UGCG – Ceramide glucosyltransferase in Homo sapiens

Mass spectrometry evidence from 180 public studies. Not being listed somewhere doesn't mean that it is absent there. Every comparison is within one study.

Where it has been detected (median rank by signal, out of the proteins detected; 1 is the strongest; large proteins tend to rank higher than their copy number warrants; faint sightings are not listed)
- IMR-90 cells  rank 520 of 7500 (1 study)
- A549-ACE2 cells (Homo sapiens with Severe acute respiratory syndrome-related coronavirus)  rank 720 of 5700 (1 study)
- A549-ACE2 cells  rank 1500 of 5700 (1 study)
- iPSC-derived dopaminergic neurons  rank 2400 of 8800 (1 study)
- low-density neutrophils  rank 1500 of 3200 (1 study)
- LM2 cells  rank 2600 of 7400 (1 study)
- MV4-11 cells  rank 2900 of 8100 (2 studies, 2000 to 3900)
- melanoma cells  rank 2800 of 7400 (1 study)
- skin  rank 2000 of 3400 (1 study)
- RD cells (Homo sapiens with Enterovirus A71)  rank 1800 of 2600 (1 study)
- cholangiocytes  rank 3100 of 7500 (1 study)
- LX-2 cells  rank 3100 of 7300 (2 studies, 2400 to 3700)
- glioma stem cells  rank 3000 of 7000 (1 study)
- hTERT RPE-1 cells  rank 3300 of 7800 (2 studies, 2700 to 3800)
- MFM223 and MDA-MB-231 cells  rank 3100 of 6900 (1 study)
- PEO1 cells  rank 3000 of 6300 (1 study)
- keratinocytes  rank 2700 of 4900 (1 study)
- CD4+ T cells  rank 3400 of 7700 (1 study)
- GAMG cells  rank 3300 of 7000 (2 studies, 1800 to 4800)
- Ewing sarcoma cells  rank 3400 of 7300 (1 study)
- blood neutrophils  rank 2700 of 4500 (3 studies, 2100 to 2800)
- cancer-associated fibroblasts  rank 3200 of 6400 (1 study)
- bronchial epithelial cells (Homo sapiens with Severe acute respiratory syndrome-related coronavirus)  rank 3000 of 5400 (1 study)
- hESC-derived organoids  rank 3500 of 7200 (1 study)
- neutrophils  rank 2900 of 5000 (1 study)
- RD cells  rank 3600 of 7700 (2 studies, 3300 to 4000)
- bronchial epithelial cells (Homo sapiens with Severe acute respiratory syndrome coronavirus 2)  rank 3000 of 5400 (1 study)
- head and neck squamous cell carcinoma tumor  rank 4000 of 9200 (1 study)
- K029A cells  rank 3400 of 6600 (1 study)
- COR-L24 cells  rank 3900 of 8500 (1 study)
- OVCAR-8 cells  rank 3400 of 6300 (2 studies, 2500 to 4300)
- SU.86.86 cells  rank 3800 of 7900 (1 study)
- HT-1080 cells  rank 4000 of 8500 (2 studies, 3400 to 4700)
- MDA-MB-231 cells  rank 3500 of 6400 (12 studies, middle half 2300 to 4800)
- induced hepatocytes  rank 3400 of 5900 (1 study)
- neural stem cells  rank 4200 of 8400 (2 studies, 4000 to 4400)
- SW480 cells  rank 4300 of 8800 (2 studies, 3500 to 5200)
- synovial fibroblasts  rank 3600 of 6000 (1 study)
- hepatic stellate cells  rank 3700 of 6400 (1 study)
- bronchial epithelial cells  rank 3500 of 5500 (1 study)
- intestinal organoid monolayers (Homo sapiens with microbial community)  rank 3700 of 6300 (1 study)
- VCaP cells  rank 4000 of 7100 (1 study)
- skin organoid epidermis  rank 4000 of 7100 (1 study)
- DU145 cells  rank 3700 of 6200 (2 studies, 3300 to 4200)
- astrocytes (Homo sapiens with Severe acute respiratory syndrome coronavirus 2)  rank 3500 of 5600 (1 study)
- bone marrow mesenchymal stromal cells  rank 3700 of 5800 (1 study)
- fibroblasts  rank 4100 of 7200 (2 studies, 3800 to 4300)
- A375 cells  rank 3700 of 5900 (2 studies, 3600 to 3900)
- proximal tubular epithelial cells  rank 3900 of 6400 (1 study)
- astrocytes (Homo sapiens with Human immunodeficiency virus 1 with Severe acute respiratory syndrome coronavirus 2)  rank 3700 of 5600 (1 study)
- peripheral blood mononuclear cells  rank 4000 of 6600 (1 study)
- MCF7 cells  rank 4400 of 7800 (5 studies, 2500 to 6000)
- HPAC cells  rank 3900 of 6100 (1 study)
- MIA PaCa-2 cells  rank 4600 of 8600 (1 study)
- iPSC-derived endothelial cells  rank 4100 of 6700 (1 study)
- HMC3 cells  rank 4500 of 8200 (1 study)
- astrocytes  rank 3800 of 5600 (1 study)
- DKFZ-BT40 cells  rank 3800 of 5600 (1 study)
- embryonic stem cells  rank 4500 of 7900 (2 studies, 3800 to 5200)
- HFFF-TERT fibroblasts (Homo sapiens with Human betaherpesvirus 5)  rank 4300 of 7000 (2 studies, 4100 to 4500)
- HUVEC-CS cells  rank 3900 of 5900 (1 study)
- esophagus  rank 4000 of 6000 (1 study)
- iPSC-derived macrophages  rank 4900 of 9100 (1 study)
- SNU-423 cells  rank 4200 of 6600 (1 study)
- fibroblasts (Homo sapiens with Human betaherpesvirus 5)  rank 4300 of 6900 (1 study)
- BT-549 cells  rank 4400 of 7000 (1 study)
- MelJuSo cells  rank 4300 of 6700 (1 study)
- foreskin fibroblasts  rank 5000 of 8800 (1 study)
- HEK293 cells  rank 4600 of 7500 (5 studies, 2700 to 5800)
- kidney  rank 4300 of 6400 (1 study)
- induced neurons  rank 4700 of 7600 (3 studies, 3300 to 6400)
- renal proximal tubular epithelial cells (Homo sapiens with BK polyomavirus)  rank 4800 of 7500 (1 study)
- embryoid bodies  rank 5200 of 8900 (1 study)
- trophectoderm-like cells  rank 5200 of 8600 (1 study)
- Huh7 cells  rank 5200 of 8600 (4 studies, 1500 to 6400)
- KM12 cells  rank 4600 of 6700 (1 study)
- NCI-H660 cells  rank 5500 of 9500 (1 study)
- renal proximal tubular epithelial cells  rank 4900 of 7500 (1 study)
- osteoblasts  rank 4800 of 7100 (1 study)
- iPSC-derived neurons  rank 5000 of 7600 (2 studies, 4700 to 5200)
- LPS141 cells  rank 4600 of 6600 (1 study)
- T47D cells  rank 4700 of 6900 (1 study)
- induced pluripotent stem cells  rank 5000 of 7800 (5 studies, 2800 to 6100)
- THP-1 macrophages  rank 4900 of 7100 (1 study)
- THP-1 macrophages (Homo sapiens with Vaccinia virus)  rank 5000 of 7200 (1 study)
- Flp-In T-REx 293 cells  rank 5400 of 8300 (1 study)
- HAP1 cells  rank 5700 of 8900 (2 studies, 5600 to 5800)
- iPSC-derived cardiomyocytes  rank 6400 of 11000 (1 study)
- SK-MEL-28 cells  rank 6300 of 11000 (1 study)
- HCT116 cells  rank 5500 of 8300 (3 studies, 4000 to 5600)
- PC-3 cells  rank 5800 of 9000 (1 study)
- ARPE-19 cells  rank 5800 of 8300 (1 study)
- PSN1 cells  rank 6000 of 8900 (1 study)
- A549 cells (Homo sapiens with Influenza A virus)  rank 6000 of 8800 (2 studies, 5900 to 6100)
- HEK293T cells  rank 6300 of 9600 (3 studies, 2300 to 6900)
- 1321N1 cells  rank 6800 of 11000 (1 study)
- T-REx-293 cells  rank 6200 of 8900 (1 study)
- kidney tubular epithelial cells  rank 6400 of 9200 (1 study)
- MDA-MB-468 cells  rank 7300 of 11000 (1 study)

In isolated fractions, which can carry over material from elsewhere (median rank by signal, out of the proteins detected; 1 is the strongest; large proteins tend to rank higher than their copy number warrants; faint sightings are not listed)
- IMR-90 cells, insoluble fraction  rank 300 of 7300 (1 study)
- myoblasts, membranes  rank 270 of 3000 (1 study)
- MRC-5 cells, membranes  rank 290 of 2800 (1 study)
- HEK293T cells, extracellular vesicles  rank 540 of 2500 (1 study)
- MDA-MB-231 cells, extracellular vesicles  rank 570 of 1900 (1 study)
- HEK293T cells, lysosomes  rank 740 of 2700 (1 study)
- rhabdomyosarcoma cells, membranes  rank 880 of 3300 (1 study)
- IMR-90 cells, soluble fraction  rank 1600 of 7100 (1 study)

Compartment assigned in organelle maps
- Golgi apparatus  iNeurons

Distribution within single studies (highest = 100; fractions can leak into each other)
- pleura cancer cell lines 100, thyroid cancer cells 97, kidney cancer cell lines 55, soft tissue cancer cell lines 47, down to haematopoietic and lymphoid cancer cell lines 12
- BT-549 cells 100, MCF7 cells 20, LCC2 cells 19, SK-BR-3 cells 19, down to HCC70 cells 16
- BT-549 cells 100, MDA-MB-231 cells 44, HCC1937 cells 31, SUM185PE cells 31, down to HCC2157 cells 23
- SK-MEL-3 cells 100, G-361 cells 62, SK-MEL-1 cells 54, RPMI-7951 cells 19, down to A375 cells 10
- SUP-B15 cells 100, SEM cells 89, TMD5 cells 87, KARPAS-45 cells 87, down to NALL-1 cells 24
- COR-L24 cells 100, SU.86.86 cells 84, KYSE-270 cells 22, TT cells 17
- RPE1 cells 100, HCT116 cells 17, HEK293T cells 13, U2OS cells 10
- GAMG cells 100, RKO cells 4, MCF7 cells 3, K562 cells 2, down to HEK293 cells 1
- GIN31 cells membranes 100, GIN8 cells membranes 55, astrocytes membranes 47, GIN28 cells membranes 40
- fractions of MDA-MB-231 cells: small extracellular vesicles 100, blebbisomes 54, motile vesicles 39, large extracellular vesicles 17

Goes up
- vemurafenib (24 h) vs untreated, in human A375 melanoma cells: 1.9x (n=3)
- influenza A virus infection (18 h) vs mock, in human A549 cells: 2.4x (n=3)
- leukocyte adhesion deficiency vs healthy, in purified blood neutrophil granulocytes from humans: 3.6x (n=3)
- interferon gamma vs untreated, in cultured human brain endothelial cells: 2x (n=3)
- 1% O2 vs 20% O2 for 7 days, in primary human coronary artery endothelial cells cultured for 7 days: quantified only in 1% O2 (n=5)
- Torin plus ATR inhibitor vs Torin alone, in cultured human cells (FamC set): 3x (n=4)
- Torin plus ATR inhibitor vs Torin alone, in cultured human cells (FamB set): 2.4x (n=4)
- gefitinib-resistant HCC827/GR vs parental HCC827, in human HCC827 lung adenocarcinoma cells: 2.5x (n=3)
- ferric ammonium citrate vs vehicle, in human HEK-293 cells: 1.6x (n=3)
- TSPAN3 overexpression vs CD63 overexpression, in extracellular vesicles from human HEK-293T cells: 1.8x (n=3)
- HCMV infection (72 h) vs mock, in wild-type cells, in human HFF-1 foreskin fibroblasts: 3.3x (n=4)
- HCMV infection (72 h) vs mock, in ZAP knockout cells, in human HFF-1 foreskin fibroblasts: 2.3x (n=4)
- NCGC-6782 (1 µM, 24 h) vs DMSO, in human HT-1080 cells: 2.9x (n=4)
- 1 mM FAC vs untreated, in human Huh7 hepatoma cells: 1.5x (n=4)
- 10 mM FAC vs untreated, in human Huh7 hepatoma cells: 2.6x (n=4)
- 1 mM FAC with copper vs untreated, in human Huh7 hepatoma cells: 1.7x (n=4)
- 10 mM FAC with copper vs untreated, in human Huh7 hepatoma cells: 2.7x (n=4)
- iPSC 201B7 vs parental dermal fibroblasts, in human induced pluripotent stem cells 201B7 vs human dermal fibroblasts HDF1388 in culture: 2x (n=3)
- LPS (6 h) vs unstimulated, in human iPSC-derived macrophages (KOLF2 line) differentiated in culture: 1.6x (n=3)
- day 10 of neuronal differentiation vs undifferentiated iPSCs, in human KOLF2.1J iPSCs differentiated into neurons in culture: 1.8x (n=5)
- pitavastatin (24 h) vs DMSO, in human K029A melanoma cells: 1.4x (n=3)
- pitavastatin (24 h) vs DMSO, in BRAF-inhibitor resistant cells, in human K029A melanoma cells: 1.3x (n=3)
- CDS2 knockout vs control sgRNA, in human K562 leukemia cells: quantified only in K562 sgCDS2 (n=4)
- ATP6V1E1 knockdown vs non-targeting control, in lysosomes isolated by Lyso-IP from human K562 CRISPRi cells (total lysosomal extract): 2.2x (n=3)
- imatinib-resistant ImR vs parental K562, both drug-free, in human K562 chronic myeloid leukemia cells and their imatinib-resistant derivative ImR: 1.5x (n=4)
- CL1-5 cell line vs CL1-0 cell line, in membrane proteins from human lung adenocarcinoma cell lines: 3.2x (n=3)
- A-83-01 vs no inhibitor, both with TGFb, in human LX2 hepatic stellate cells: 1.6x (n=3)
- 25% cell-free amniotic fluid vs none, both with TGFb, in human LX2 hepatic stellate cells: 1.7x (n=3)
- long-term estrogen-deprived (LTED) vs parental, both serum-starved and unstimulated, in human MCF7 breast cancer cells: 2.1x (n=3)
- PLXNB2 siRNA knockdown vs control siRNA, both as clusters, in human MDA-MB-231 breast cancer cells: 2.7x (n=3)
- palbociclib (7 days) vs DMSO, in serum-containing medium, in human MDA-MB-231 breast cancer cells: 3.1x (n=2)
- palbociclib (7 days) vs DMSO, serum-free medium for the last 24 h, in human MDA-MB-231 breast cancer cells: 1.7x (n=3)
- radioresistant vs parental (radiosensitive), in human MDA-MB-231 triple-negative breast cancer cells: 2.3x (n=3)
- doxycycline-induced CTTN knockdown vs uninduced, in Mel-167 circulating melanoma tumor cell line with doxycycline-inducible CTTN shRNA: 1.8x (n=3)
- JPH203 plus MK-2206 vs JPH203 alone, in human MIA PaCa-2 pancreatic cancer cells: 1.5x (n=3)
- EZH2 inhibitor vs DMSO, in human OCI-Ly18 diffuse large B cell lymphoma cells: 1.6x (n=4)
- DOT1L inhibitor plus EZH2 inhibitor vs DMSO, in human OCI-Ly18 diffuse large B cell lymphoma cells: 1.6x (n=4)
- EZH2 inhibitor vs DMSO, in human OCI-Ly7 diffuse large B cell lymphoma cells: 1.7x (n=4)
- EZH2 inhibitor vs DMSO, in human OCI-Ly8 diffuse large B cell lymphoma cells: 1.6x (n=4)
- DOT1L inhibitor plus EZH2 inhibitor vs DMSO, in human OCI-Ly8 diffuse large B cell lymphoma cells: 1.7x (n=4)
- wheldone (1 µM, 24 h) vs DMSO, in human OVCAR3 ovarian cancer cells: 1.8x (n=3)
- RMC-7977 (168 h) vs DMSO, in human PANC-1 pancreatic cancer cells: 1.5x (n=3)
- 10 µM TBBPA vs DMSO (8 days), in in vitro differentiated human SGBS adipocytes: 4.6x (n=4)
- CDS2 knockout vs control sgRNA, in human SK-MEL-2 melanoma cells: 2.1x (n=4)
- 500 nM decitabine vs untreated, in human SKOV3-IP1 ovarian cancer cells: quantified only in decitabine (n=3)
- EZH2 inhibitor vs DMSO, in human SU-DHL-6 diffuse large B cell lymphoma cells: 1.7x (n=4)
- DOT1L inhibitor plus EZH2 inhibitor vs DMSO, in human SU-DHL-6 diffuse large B cell lymphoma cells: 2x (n=4)
- acidic pH 6.4 vs pH 7.4, both in hypoxia, in human SW1222 colorectal cancer cells: 3.3x (n=3)
- chloroquine vs untreated, in small extracellular vesicles from human triple-negative breast cancer cells: 1.9x (n=3)
- chloroquine vs untreated, both in MAP1LC3B knockout, in small extracellular vesicles from human triple-negative breast cancer cells: 1.9x (n=2)
- TBXT-inhibiting DARPin D4 vs control DARPin E3_5, both with non-targeting sgRNA, in human UM-Chor1 chordoma cells expressing Cas9: 2.5x (n=3)
- TBXT-inhibiting DARPin D4 vs control DARPin E3_5, both with IGFBP3 knockout, in human UM-Chor1 chordoma cells expressing Cas9: 2.3x (n=3)
- 1 nM R1881 for 14 h vs DMSO, in human VCaP prostate cancer cells after 2 days in hormone-deprived medium: 1.7x (n=3)

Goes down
- 22Rv1 prostate cancer cells vs benign RWPE-1 cells, both in MEM, in human 22Rv1 prostate cancer cells vs human RWPE-1 benign prostate epithelial cells: quantified only in RWPE-1 MEM (n=3)
- thalidomide-degrader-resistant vs parental, in human A1847 ovarian cancer cells: 1.9x (n=4)
- riboflavin-deficient vs 1 µM riboflavin medium, 144 h, in human A375 melanoma cells: 1.8x (n=5)
- polychromatophilic stage vs late basophilic stage, in FACS-sorted erythroid cells from in vitro differentiation of human CD34+ hematopoietic stem and progenitor cells: 1.7x (n=4)
- 5 µM FRB56 vs untreated, in patient-derived GNS166 glioma stem cells cultured as adherent neural stem cell cultures: 2x (n=4)
- TGFB1 (10 ng/mL, 48 h) vs untreated, in human HCCLM3 hepatocellular carcinoma cells: quantified only in untreated (n=3)
- auxin-induced UPF1 depletion (15 h) vs DMSO, in human HCT116 cells with auxin-inducible degron-tagged UPF1: 1.9x (n=5)
- TSPAN2 overexpression vs CD63 overexpression, in extracellular vesicles from human HEK-293T cells: quantified only in CD63 (n=3)
- narciclasine (24 h) vs DMSO, in human HMC3 microglial cells: 1.7x (n=3)
- replicative senescent vs proliferative, in NP-40-insoluble fraction of human IMR90 lung fibroblasts: 1.8x (n=4)
- replicative senescent vs proliferative, both ATP-supplemented, in NP-40-insoluble fraction of human IMR90 lung fibroblasts: 1.9x (n=4)
- replicative senescent vs proliferative, in total lysate of human IMR90 lung fibroblasts: 1.5x (n=4)
- Inflachromene (5 days) vs untreated, in proliferative early-passage human IMR90 lung fibroblasts: 1.8x (n=3)
- hydrogen peroxide (2 h, lysed 24 h later) vs untreated, in proliferative early-passage human IMR90 lung fibroblasts: 1.8x (n=3)
- day 2 vs day 0 of neuronal differentiation, in H9 human embryonic stem cells differentiating into induced neurons by NGN2 induction: 1.7x (n=2)
- day 4 vs day 0 of neuronal differentiation, in H9 human embryonic stem cells differentiating into induced neurons by NGN2 induction: 2x (n=2)
- day 6 vs day 0 of neuronal differentiation, in H9 human embryonic stem cells differentiating into induced neurons by NGN2 induction: 2.4x (n=2)
- day 8 vs day 0 of neuronal differentiation, in H9 human embryonic stem cells differentiating into induced neurons by NGN2 induction: 2x (n=2); this study has 2 more such comparisons
- pro-fibrotic conditions (no bFGF, higher seeding density) vs control (bFGF), in decellularized extracellular matrix deposited by iPSC-derived cardiac fibroblasts: 3.9x (n=3)
- day 3 of neuronal differentiation vs undifferentiated iPSCs, in human KOLF2.1J iPSCs differentiated into neurons in culture: 1.6x (n=5)
- day 4 of differentiation vs day 0 iPSCs, in human Ff-I01 iPSCs differentiated into hepatocyte-like cells in 2D culture: 1.9x (n=2)
- day 7 of differentiation vs day 0 iPSCs, in human Ff-I01 iPSCs differentiated into hepatocyte-like cells in 2D culture: 1.4x (n=3)
- chronic BRAF-inhibitor resistant vs parental, both DMSO-treated, in human K029A melanoma cells: 2.4x (n=3)
- differentiation day 1 (24 h) vs proliferating myoblasts (day -1), in immortalized human KM155C25 skeletal muscle satellite cells: 2x (n=3)
- differentiation day 2 (48 h) vs proliferating myoblasts (day -1), in immortalized human KM155C25 skeletal muscle satellite cells: 1.7x (n=3)
- LNCaP prostate cancer cells vs benign RWPE-1 cells, both in MEM, in human LNCaP prostate cancer cells vs human RWPE-1 benign prostate epithelial cells: quantified only in RWPE-1 MEM (n=3)
- co-culture with neural progenitor cells vs spheroids alone, in human MCF-7 breast cancer cells FACS-sorted from 3D spheroids: 1.3x (n=4)
- tamoxifen-resistant (TAMR) vs parental, both serum-starved and unstimulated, in human MCF7 breast cancer cells: quantified only in parental 0 min (n=3)
- CX-5461 (18 h) vs untreated, in human MDA-MB-231 breast cancer cells: 1.8x (n=5)
- FBL siRNA vs control siRNA (72 h), in human MDA-MB-231 breast cancer cells: 1.5x (n=5)
- metformin vs no metformin, both with IFN-gamma, in human monocyte-derived macrophages: 1.8x (n=8)
- PC3 prostate cancer cells vs benign RWPE-1 cells, both in MEM, in human PC3 prostate cancer cells vs human RWPE-1 benign prostate epithelial cells: 1.8x (n=3)
- STAU1 knockdown vs control, in human RD embryonal rhabdomyosarcoma cells: 1.6x (n=3)
- KSFM vs MEM culture medium in RWPE-1 cells, in human RWPE-1 benign prostate epithelial cells: 4.2x (n=3)
- 50 nM IMP1088 for 18 h vs DMSO, in membrane protein fraction (Triton X-114 detergent phase) of human SHEP21N neuroblastoma cells: 2x (n=3)

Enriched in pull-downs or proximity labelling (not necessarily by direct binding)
- FLAG-USP19 pull-down vs FLAG-MXRA8 pull-down, in anti-FLAG pull-downs from human HEK293T cells: 2.7x (n=4)
- PRICKLE3 miniTurboID vs miniTurboID alone, in streptavidin pull-downs of biotinylated proteins from human HEK293 T-REx cells expressing miniTurboID-V5: 3.1x (n=5)
- anti-AAK1 IP from wild-type vs AAK1 knockout cells, in anti-AAK1 immunoprecipitates from human hTERT RPE1 cells: 5.1x (n=4)
- wild-type envelope pull-down vs control pull-down, in anti-FLAG pull-downs from human Huh7 cells expressing FLAG-tagged dengue virus envelope protein: 17x (n=3)
- E273T envelope pull-down vs control pull-down, in anti-FLAG pull-downs from human Huh7 cells expressing FLAG-tagged dengue virus envelope protein: 12x (n=3)
- Flag-UBL3 pull-down vs Flag-UBL3 C113/114A mutant pull-down, in anti-FLAG pull-downs from human MDA-MB-231 cells: 13x (n=3)
- 673A-MA probe pull-down vs DMSO no-probe control, in streptavidin pull-downs from human cells with doxycycline-induced NRAS Q61R expression after 14 days of senescence induction: quantified only in 673A-MA probe (n=4)
- OP-1 probe (10 µM) vs null probe (20 µM), in biotin-azide Neutravidin pull-downs of photo-crosslinked probe-labelled proteins from human SJSA-1 cells: quantified only in OP-1 probe (n=4)
- probe PP-2 vs parent compound without probe, in biotin-neutravidin enrichments of photo-crosslinked, clicked proteins from human SJSA-1 osteosarcoma cells: quantified only in probe (n=4)
- Rab27a-APEX2 pull-down vs NES-APEX2 pull-down, in streptavidin pull-downs of biotinylated proteins from human umbilical vein endothelial cells (HUVEC): 2.8x (n=3)
- Rab3b-APEX2 pull-down vs NES-APEX2 pull-down, in streptavidin pull-downs of biotinylated proteins from human umbilical vein endothelial cells (HUVEC): 4.3x (n=3)

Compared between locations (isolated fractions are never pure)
- late vs early endosomes, infected without amphotericin B, in Homo sapiens A549 cells: 1.6x lower (n=3)
- cancer-associated fibroblasts vs cancer cell lines, in Homo sapiens: 2.9x higher (n=3)
- immortalized HCMEC/D3 cells vs primary HBMVEC, in Homo sapiens: 3.3x higher (n=3)
- HLE cells vs PH5CH hepatocytes, in Homo sapiens: 2.8x higher (n=3)
- low-density vs normal-density neutrophils, both from G-CSF-treated donors, in Homo sapiens: 3.5x higher (n=6)
- MoVes vs small EVs, in extracellular vesicles from human MDA-MB-231 breast cancer cells: 2.4x lower (n=3)